CHA1 – Catabolic L-serine/threonine dehydratase, Saccharomyces cerevisiae

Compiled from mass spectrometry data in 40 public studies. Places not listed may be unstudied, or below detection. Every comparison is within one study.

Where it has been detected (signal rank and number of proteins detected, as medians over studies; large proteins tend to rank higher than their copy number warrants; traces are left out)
* cultured cells; #840 of 3200 (36 studies, middle half 630 to 1400)

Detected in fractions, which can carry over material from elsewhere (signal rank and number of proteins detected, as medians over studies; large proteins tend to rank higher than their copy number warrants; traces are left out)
* cultured cells, mitochondria; #330 of 2100 (2 studies, 170 to 490)
* cultured cells, insoluble fraction; #550 of 3200 (2 studies, 260 to 850)
* cultured cells, soluble fraction; #800 of 2700 (1 study)

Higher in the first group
* soluble fraction of Saccharomyces cerevisiae cultures | 37 °C for 30 min then recovery at 25 °C vs 25 °C | 2.8× (n=3)
* Saccharomyces cerevisiae cells in culture, treated with bortezomib | heat stress 37 °C for 30 min vs 25 °C, both with bortezomib | 1.6× (n=3)
* chromatin fraction of alpha-factor G1-arrested Saccharomyces cerevisiae cells | Zeocin vs untreated, in wild-type cells | 1.4× (n=3)
* whole-cell extract of alpha-factor G1-arrested Saccharomyces cerevisiae cells | Zeocin vs untreated, in arp8 deletion cells | 1.3× (n=3)
* Saccharomyces cerevisiae anchor-away strain cells | 42 °C for 30 min vs 25 °C, control strain | 2× (n=3)
* Saccharomyces cerevisiae anchor-away strain cells | 42 °C for 30 min vs 25 °C, Hsf1-depleted Msn2/4-deleted cells | 1.5× (n=3)
* Saccharomyces cerevisiae cells | 2 h recovery vs YPE growth, wild type | 1.8× (n=3)
* W303 Saccharomyces cerevisiae cells synchronized in G1 with alpha factor and released | nocodazole mitotic arrest (90 min) vs early S-phase (30 min) after release from G1 | 1.5× (n=3)
* exponentially growing Saccharomyces cerevisiae W303 cells in YEPD medium at 25 °C | ubc4 deletion vs wild type | 3.3× (n=3)
* mitochondria isolated from Saccharomyces cerevisiae YPH499 cells | 37 °C vs 23 °C in wild type | 1.9× (n=4)

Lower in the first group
* soluble fraction of Saccharomyces cerevisiae cultures | 46 °C for 10 min vs 25 °C | quantified only in 25 °C (n=3)
* soluble fraction of Saccharomyces cerevisiae cultures | 46 °C for 30 min vs 25 °C | quantified only in 25 °C (n=3)
* Saccharomyces cerevisiae cells | 42 °C for 60 min vs 25 °C, Hsf1-depleted Msn2/4-deleted cells | quantified only in Mutant soluble 25C (n=3)
* Saccharomyces cerevisiae cells | 37 °C for 60 min vs 25 °C, Hsf1-depleted Msn2/4-deleted cells | quantified only in Mutant soluble 25C (n=3)
* Saccharomyces cerevisiae anchor-away strain cells | Hsf1 depletion with Msn2/Msn4 deletion vs control strain, at 42 °C for 30 min | 1.5× (n=3)
* diploid SK1 budding yeast cells | 5 h vs 0 h in sporulation medium | 3.1× (n=3)
* diploid SK1 budding yeast cells | 10 h vs 0 h in sporulation medium | 5.1× (n=3)
* Saccharomyces cerevisiae BY4741 cells | 2 h glycerol at 37°C vs glucose, wild type | 1.5× (n=4)
* Saccharomyces cerevisiae W303-derived yeast cells | pho81 deletion vs wild type, both under phosphate starvation | 2.9× (n=3)
* Saccharomyces cerevisiae W303-derived yeast cells | atg13 pho81 double deletion vs wild type, both under phosphate starvation | 2.1× (n=3)
* clarified lysate of Saccharomyces cerevisiae BY4742 cells from log-phase culture | desiccated and rehydrated soluble fraction vs total lysate | 3.3× (n=3)
* Saccharomyces cerevisiae cells | ethanol vs glucose as carbon source, wild type | 2.1× (n=4)
* whole cells of Saccharomyces cerevisiae strain BY4741 | oleate vs glucose as carbon source | 2× (n=4)

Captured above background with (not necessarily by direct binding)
* anti-GFP pull-downs from Saccharomyces cerevisiae cells expressing GFP or GFP-Sgt1 | GFP-Sgt1 pull-down vs GFP alone, at 30 °C | 5.6× (n=4)
* anti-HA pull-downs from Saccharomyces cerevisiae cells grown on ethanol | HA-Gid11 pull-down vs untagged control, cells grown on ethanol | 2.3× (n=4)